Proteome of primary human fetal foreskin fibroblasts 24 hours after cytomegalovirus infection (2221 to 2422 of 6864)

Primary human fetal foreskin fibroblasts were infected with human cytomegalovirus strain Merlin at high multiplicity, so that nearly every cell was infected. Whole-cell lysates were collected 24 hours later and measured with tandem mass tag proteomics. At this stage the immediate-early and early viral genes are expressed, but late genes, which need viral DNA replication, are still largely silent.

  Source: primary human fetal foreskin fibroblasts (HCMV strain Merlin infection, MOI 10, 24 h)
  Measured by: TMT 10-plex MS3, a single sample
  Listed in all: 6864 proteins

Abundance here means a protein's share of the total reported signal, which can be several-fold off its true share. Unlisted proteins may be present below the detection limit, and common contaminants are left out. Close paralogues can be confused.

gene	accession	name	amount (%)
DHRS7	Q9Y394	Dehydrogenase/reductase SDR family member 7	0.012
ARFIP1	P53367	Arfaptin-1	0.012
RAB32	Q13637	Ras-related protein Rab-32	0.012
GM2A	P17900	Ganglioside GM2 activator	0.012
DGKA	P23743	Diacylglycerol kinase alpha	0.012
SRM	P19623	Spermidine synthase	0.012
VPS53	Q5VIR6	Vacuolar protein sorting-associated protein 53 homolog	0.012
ABCC4	O15439	ATP-binding cassette sub-family C member 4	0.012
SH3PXD2B	A1X283	SH3 and PX domain-containing protein 2B	0.012
ARHGEF1	Q92888	Rho guanine nucleotide exchange factor 1	0.012
RAB15	P59190	Ras-related protein Rab-15	0.012
SPAG9	O60271	C-Jun-amino-terminal kinase-interacting protein 4	0.012
MRPS10	P82664	Small ribosomal subunit protein uS10m	0.012
DCTN3	O75935	Dynactin subunit 3	0.012
IDE	P14735	Insulin-degrading enzyme	0.012
GRSF1	Q12849	G-rich sequence factor 1	0.012
TMED4	Q7Z7H5	Transmembrane emp24 domain-containing protein 4	0.012
PDLIM1	O00151	PDZ and LIM domain protein 1	0.012
GOLPH3	Q9H4A6	Golgi phosphoprotein 3	0.012
POLRMT	O00411	DNA-directed RNA polymerase, mitochondrial	0.012
KPNA6	O60684	Importin subunit alpha-7	0.012
TMOD3	Q9NYL9	Tropomodulin-3	0.012
FAF2	Q96CS3	FAS-associated factor 2	0.012
MYO1E	Q12965	Unconventional myosin-Ie	0.012
MYH11	P35749	Myosin-11	0.012
FDFT1	P37268	Squalene synthase	0.012
PHF2	O75151	Lysine-specific demethylase PHF2	0.012
C11orf68	Q9H3H3	UPF0696 protein C11orf68	0.012
MAN1A2	O60476	Mannosyl-oligosaccharide 1,2-alpha-mannosidase IB	0.012
TCEA1	P23193	Transcription elongation factor A protein 1	0.012
DNAJC11	Q9NVH1	DnaJ homolog subfamily C member 11	0.012
TPP1	O14773	Tripeptidyl-peptidase 1	0.012
PTTG1IP	P53801	Pituitary tumor-transforming gene 1 protein-interacting protein	0.012
NOL7	Q9UMY1	U3 small nucleolar RNA-associated protein NOL7	0.012
CBR3	O75828	Carbonyl reductase [NADPH] 3	0.012
MFAP1	P55081	Microfibrillar-associated protein 1	0.012
LMCD1	Q9NZU5	LIM and cysteine-rich domains protein 1	0.012
AASS	Q9UDR5	Alpha-aminoadipic semialdehyde synthase, mitochondrial	0.012
VPS13A	Q96RL7	Intermembrane lipid transfer protein VPS13A	0.012
ZMYM4	Q5VZL5	Zinc finger MYM-type protein 4	0.012
LAMA1	P25391	Laminin subunit alpha-1	0.012
CPT1A	P50416	Carnitine O-palmitoyltransferase 1, liver isoform	0.012
HMGCS1	Q01581	Hydroxymethylglutaryl-CoA synthase, cytoplasmic	0.012
NAPA	P54920	Alpha-soluble NSF attachment protein	0.012
UMPS	P11172	Uridine 5'-monophosphate synthase	0.012
FAM98B	Q52LJ0	Protein FAM98B	0.012
SERPINB8	P50452	Serpin B8	0.012
MRPL9	Q9BYD2	Large ribosomal subunit protein bL9m	0.012
CWC27	Q6UX04	Spliceosome-associated protein CWC27 homolog	0.012
TCF20	Q9UGU0	Transcription factor 20	0.012
ZC3H4	Q9UPT8	Zinc finger CCCH domain-containing protein 4	0.012
SPTLC2	O15270	Serine palmitoyltransferase 2	0.012
UBFD1	O14562	Ubiquitin domain-containing protein UBFD1	0.012
DGCR8	Q8WYQ5	Microprocessor complex subunit DGCR8	0.012
PCNT	O95613	Pericentrin	0.012
APTX	Q7Z2E3	Aprataxin	0.012
NOC4L	Q9BVI4	Nucleolar complex protein 4 homolog	0.012
CD9	P21926	CD9 antigen	0.012
LARP4	Q71RC2	La-related protein 4	0.012
CPSF2	Q9P2I0	Cleavage and polyadenylation specificity factor subunit 2	0.012
TBX3	O15119	T-box transcription factor TBX3	0.012
SEH1L	Q96EE3	Nucleoporin SEH1	0.012
PRDM2	Q13029	PR domain zinc finger protein 2	0.012
CSNK1G3	Q9Y6M4	Casein kinase I isoform gamma-3	0.012
TRMT2A	Q8IZ69	tRNA (uracil-5-)-methyltransferase homolog A	0.012
USP48	Q86UV5	Ubiquitin carboxyl-terminal hydrolase 48	0.012
LNPEP	Q9UIQ6	Leucyl-cystinyl aminopeptidase	0.012
CDC37	Q16543	Hsp90 co-chaperone Cdc37	0.012
REEP3	Q6NUK4	Receptor expression-enhancing protein 3	0.012
TMEM87B	Q96K49	Transmembrane protein 87B	0.011
CCN1	O00622	CCN family member 1	0.011
GDAP2	Q9NXN4	Ganglioside-induced differentiation-associated protein 2	0.011
NCAPD3	P42695	Condensin-2 complex subunit D3	0.011
IGFBP7	Q16270	Insulin-like growth factor-binding protein 7	0.011
PWP1	Q13610	Periodic tryptophan protein 1 homolog	0.011
RBPJ	Q06330	Recombining binding protein suppressor of hairless	0.011
ATL2	Q8NHH9	Atlastin-2	0.011
SARS2	Q9NP81	Serine--tRNA ligase, mitochondrial	0.011
TTLL12	Q14166	Tubulin--tyrosine ligase-like protein 12	0.011
INTS9	Q9NV88	Integrator complex subunit 9	0.011
DCUN1D1	Q96GG9	DCN1-like protein 1	0.011
TSPYL1	Q9H0U9	Testis-specific Y-encoded-like protein 1	0.011
TMEM119	Q4V9L6	Transmembrane protein 119	0.011
CBX5	P45973	Chromobox protein homolog 5	0.011
KIF23	Q02241	Kinesin-like protein KIF23	0.011
NEFH	P12036	Neurofilament heavy polypeptide	0.011
SRCAP	Q6ZRS2	Helicase SRCAP	0.011
CENPV	Q7Z7K6	Centromere protein V	0.011
OSBP	P22059	Oxysterol-binding protein 1	0.011
PRKAR2B	P31323	cAMP-dependent protein kinase type II-beta regulatory subunit	0.011
ACTR8	Q9H981	Actin-related protein 8	0.011
FCHO2	Q0JRZ9	F-BAR domain only protein 2	0.011
NDUFA4	O00483	Cytochrome c oxidase subunit NDUFA4	0.011
RXRB	P28702	Retinoic acid receptor RXR-beta	0.011
PCYT1B	Q9Y5K3	Choline-phosphate cytidylyltransferase B	0.011
UBE2V1	Q13404	Ubiquitin-conjugating enzyme E2 variant 1	0.011
ACSF3	Q4G176	Malonate--CoA ligase ACSF3, mitochondrial	0.011
COTL1	Q14019	Coactosin-like protein	0.011
INTS6	Q9UL03	Integrator complex subunit 6	0.011
USP36	Q9P275	Ubiquitin carboxyl-terminal hydrolase 36	0.011
APLP2	Q06481	Amyloid beta precursor like protein 2	0.011
MRPL30	Q8TCC3	Large ribosomal subunit protein uL30m	0.011
ASCC1	Q8N9N2	Activating signal cointegrator 1 complex subunit 1	0.011
DCP1A	Q9NPI6	mRNA-decapping enzyme 1A	0.011
SH3KBP1	Q96B97	SH3 domain-containing kinase-binding protein 1	0.011
HMBS	P08397	Porphobilinogen deaminase	0.011
MCCC1	Q96RQ3	Methylcrotonoyl-CoA carboxylase subunit alpha, mitochondrial	0.011
LEMD2	Q8NC56	LEM domain-containing protein 2	0.011
PIGK	Q92643	GPI-anchor transamidase	0.011
TRA2A	Q13595	Transformer-2 protein homolog alpha	0.011
OTUD4	Q01804	OTU domain-containing protein 4	0.011
FAM91A1	Q658Y4	Protein FAM91A1	0.011
PCBP2	Q15366	Poly(rC)-binding protein 2	0.011
JMJD1C	Q15652	Probable JmjC domain-containing histone demethylation protein 2C	0.011
NUSAP1	Q9BXS6	Nucleolar and spindle-associated protein 1	0.011
ERAL1	O75616	GTPase Era, mitochondrial	0.011
SP1	P08047	Transcription factor Sp1	0.011
ETHE1	O95571	Persulfide dioxygenase ETHE1, mitochondrial	0.011
RRAS2	P62070	Ras-related protein R-Ras2	0.011
LRRC8A	Q8IWT6	Volume-regulated anion channel subunit LRRC8A	0.011
PLCB3	Q01970	1-phosphatidylinositol 4,5-bisphosphate phosphodiesterase beta-3	0.011
AGA	P20933	N(4)-(beta-N-acetylglucosaminyl)-L-asparaginase	0.011
TXNRD2	Q9NNW7	Thioredoxin reductase 2, mitochondrial	0.011
PCNP	Q8WW12	PEST proteolytic signal-containing nuclear protein	0.011
ERH	P84090	Enhancer of rudimentary homolog	0.011
ZFYVE16	Q7Z3T8	Zinc finger FYVE domain-containing protein 16	0.011
GORASP2	Q9H8Y8	Golgi reassembly-stacking protein 2	0.011
SIN3B	O75182	Paired amphipathic helix protein Sin3b	0.011
CACYBP	Q9HB71	Calcyclin-binding protein	0.011
PACSIN2	Q9UNF0	Protein kinase C and casein kinase substrate in neurons protein 2	0.011
CAB39	Q9Y376	Calcium-binding protein 39	0.011
DNAJA3	Q96EY1	DnaJ homolog subfamily A member 3, mitochondrial	0.011
USP4	Q13107	Ubiquitin carboxyl-terminal hydrolase 4	0.011
TMX1	Q9H3N1	Thioredoxin-related transmembrane protein 1	0.011
NAA10	P41227	N-alpha-acetyltransferase 10	0.011
NLN	Q9BYT8	Neurolysin, mitochondrial	0.011
MRM3	Q9HC36	rRNA methyltransferase 3, mitochondrial	0.011
COX5B	P10606	Cytochrome c oxidase subunit 5B, mitochondrial	0.011
CARM1	Q86X55	Histone-arginine methyltransferase CARM1	0.011
NEK7	Q8TDX7	Serine/threonine-protein kinase Nek7	0.011
LACTB2	Q53H82	Endoribonuclease LACTB2	0.011
RBIS	Q8N0T1	Ribosomal biogenesis factor	0.011
AARS2	Q5JTZ9	Alanine--tRNA ligase, mitochondrial	0.011
ARPC5L	Q9BPX5	Actin-related protein 2/3 complex subunit 5-like protein	0.011
TNRC6B	Q9UPQ9	Trinucleotide repeat-containing gene 6B protein	0.011
NDUFS7	O75251	NADH dehydrogenase [ubiquinone] iron-sulfur protein 7, mitochondrial	0.011
CNOT10	Q9H9A5	CCR4-NOT transcription complex subunit 10	0.011
MPHOSPH8	Q99549	M-phase phosphoprotein 8	0.011
PHF14	O94880	PHD finger protein 14	0.011
GABPA	Q06546	GA-binding protein alpha chain	0.011
GLYR1	Q49A26	Cytokine-like nuclear factor N-PAC	0.011
SYNPO	Q8N3V7	Synaptopodin	0.011
CDK9	P50750	Cyclin-dependent kinase 9	0.011
LRRFIP1	Q32MZ4	Leucine-rich repeat flightless-interacting protein 1	0.011
RIPK1	Q13546	Receptor-interacting serine/threonine-protein kinase 1	0.011
CYP20A1	Q6UW02	Cytochrome P450 20A1	0.011
DDX49	Q9Y6V7	Probable ATP-dependent RNA helicase DDX49	0.011
PGK2	P07205	Phosphoglycerate kinase 2	0.011
CEBPB	P17676	CCAAT/enhancer-binding protein beta	0.011
SF3B6	Q9Y3B4	Splicing factor 3B subunit 6	0.011
SERPINB1	P30740	Leukocyte elastase inhibitor	0.011
KIN	O60870	DNA/RNA-binding protein KIN17	0.011
LRRFIP2	Q9Y608	Leucine-rich repeat flightless-interacting protein 2	0.011
KLC2	Q9H0B6	Kinesin light chain 2	0.011
B3GNT2	Q9NY97	N-acetyllactosaminide beta-1,3-N-acetylglucosaminyltransferase 2	0.011
LYN	P07948	Tyrosine-protein kinase Lyn	0.011
KHDC4	Q7Z7F0	KH homology domain-containing protein 4	0.011
TM9SF2	Q99805	Transmembrane 9 superfamily member 2	0.011
PPIE	Q9UNP9	Peptidyl-prolyl cis-trans isomerase E	0.011
SEC23B	Q15437	Protein transport protein Sec23B	0.011
MCM3AP	O60318	Germinal-center associated nuclear protein	0.011
PAK2	Q13177	Serine/threonine-protein kinase PAK 2	0.011
ACOX3	O15254	Peroxisomal acyl-coenzyme A oxidase 3	0.011
CCDC12	Q8WUD4	Coiled-coil domain-containing protein 12	0.011
MRPL48	Q96GC5	Large ribosomal subunit protein mL48	0.011
TRIM32	Q13049	E3 ubiquitin-protein ligase TRIM32	0.011
RAB12	Q6IQ22	Ras-related protein Rab-12	0.011
PCOLCE	Q15113	Procollagen C-endopeptidase enhancer 1	0.011
KYAT3	Q6YP21	Kynurenine--oxoglutarate transaminase 3	0.011
FAM114A1	Q8IWE2	Protein NOXP20	0.011
RASA2	Q15283	Ras GTPase-activating protein 2	0.011
MGAT2	Q10469	Alpha-1,6-mannosyl-glycoprotein 2-beta-N-acetylglucosaminyltransferase	0.011
WASF2	Q9Y6W5	Actin-binding protein WASF2	0.011
SGSH	P51688	N-sulphoglucosamine sulphohydrolase	0.011
WLS	Q5T9L3	Protein wntless homolog	0.011
PIK3R3	Q92569	Phosphatidylinositol 3-kinase regulatory subunit gamma	0.011
ADD1	P35611	Alpha-adducin	0.011
EXD2	Q9NVH0	Exonuclease 3'-5' domain-containing protein 2	0.011
ACP2	P11117	Lysosomal acid phosphatase	0.011
ZNF830	Q96NB3	Zinc finger protein 830	0.011
TNPO2	O14787	Transportin-2	0.011
ZC3H13	Q5T200	Zinc finger CCCH domain-containing protein 13	0.011
COX6C	P09669	Cytochrome c oxidase subunit 6C	0.011
STARD7	Q9NQZ5	StAR-related lipid transfer protein 7, mitochondrial	0.011
SGCB	Q16585	Beta-sarcoglycan	0.011
BLMH	Q13867	Bleomycin hydrolase	0.011
MNAT1	P51948	CDK-activating kinase assembly factor MAT1	0.011
TUT7	Q5VYS8	Terminal uridylyltransferase 7	0.011
CSNK2B	P67870	Casein kinase II subunit beta	0.011
SMG1	Q96Q15	Serine/threonine-protein kinase SMG1	0.011
OGA	O60502	Protein O-GlcNAcase	0.011
TMEM30A	Q9NV96	Cell cycle control protein 50A	0.011